SORBI_3002G315800 (Peptidase C1A papain C-terminal domain-containing protein) in Sorghum bicolor

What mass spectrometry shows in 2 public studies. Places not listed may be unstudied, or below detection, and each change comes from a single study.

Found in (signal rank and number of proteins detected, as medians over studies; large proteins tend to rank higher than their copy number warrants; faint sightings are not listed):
  seed [no. 2400 of 7800 (1 study)]

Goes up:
  GJH1 vs BTx623, both at 12 days post anthesis — developing seeds of Sorghum bicolor — 1.7x (n=3)
  GJH1 vs BTx623, both at 22 days post anthesis — developing seeds of Sorghum bicolor — 1.9x (n=3)
  heat stress (40 C, 72 h) vs control (27 C) — proteins secreted into the medium of ICSB338 sorghum cell suspension cultures — 1.6x (n=3)